**MRPS15, Small ribosomal subunit protein uS15m, Sus scrofa**

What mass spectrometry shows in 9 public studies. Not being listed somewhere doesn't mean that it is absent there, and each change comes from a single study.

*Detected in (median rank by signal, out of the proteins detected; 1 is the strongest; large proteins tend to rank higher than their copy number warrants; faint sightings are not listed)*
- pituitary gland: rank 1800 of 6400 (1 study)
- anterior pituitary cells: rank 1900 of 6400 (1 study)
- heart left ventricle: rank 1500 of 3500 (1 study)
- liver: rank 2200 of 5600 (1 study)
- stomach pylorus: rank 1900 of 3000 (1 study)
- pancreas: rank 2900 of 6500 (2 studies, 2500 to 3400)
- proximal colon: rank 2300 of 3500 (1 study)
- pancreatic ductal organoids: rank 4600 of 8300 (1 study)

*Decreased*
- backfat of Ningxiang barrow pigs; 240 days vs 60 days of age: 1.4x (n=3)
- backfat of Ningxiang barrow pigs; 360 days vs 60 days of age: 1.4x (n=3)